**Eggerthella lenta cultures in arginine-supplemented Mega medium: acidic metabolites at 48 h versus 6 h**

Eggerthella lenta is an anaerobic gut actinobacterium that can use arginine as an energy source. Mega medium contains peptone, yeast and meat extracts, several sugars, short-chain fatty acids and Tween 80, a polysorbate esterified mainly with oleic acid; here it was supplemented with extra L-arginine. Whole cultures were sampled at 6 h and 48 h and measured by C18 LC-MS in negative mode.

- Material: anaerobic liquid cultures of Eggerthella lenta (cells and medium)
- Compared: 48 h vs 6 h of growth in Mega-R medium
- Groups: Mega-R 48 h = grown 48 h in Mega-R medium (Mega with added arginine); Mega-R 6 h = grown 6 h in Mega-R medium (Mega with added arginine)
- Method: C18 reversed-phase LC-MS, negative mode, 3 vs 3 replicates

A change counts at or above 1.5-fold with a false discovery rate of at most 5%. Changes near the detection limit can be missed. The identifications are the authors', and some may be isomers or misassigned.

Of 57 compounds tested, 4 were higher and 2 lower in “Mega-R 48 h” than in “Mega-R 6 h”.

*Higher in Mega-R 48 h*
Eicosenoic acid: 5-fold, 3/3 agree; Oleic acid: 2.4-fold, 3/3 agree; 12,13-DiHOME: 1.9-fold, 3/3 agree; 13-HODE: 1.7-fold, 3/3 agree.

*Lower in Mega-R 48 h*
Myristoleic acid: 2-fold, 3/3 agree; Caproic acid: 1.8-fold, 3/3 agree.

The features that rise include unsaturated long-chain fatty acids, such as eicosenoic and oleic acid, and the linoleate-derived oxylipins 12,13-DiHOME and 13-HODE. Because the medium contains Tween 80, some of the oleic acid may come from hydrolysis of that ester and not from bacterial synthesis.